**3,4-Dihydroxybenzenesulfonic acid**

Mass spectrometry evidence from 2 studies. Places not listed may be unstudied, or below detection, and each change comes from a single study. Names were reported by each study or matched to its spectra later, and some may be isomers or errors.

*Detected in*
- blood serum (Canis lupus familiaris); 1 study
- clear cell renal cell carcinoma (Homo sapiens); 1 study
- kidney (Homo sapiens); 1 study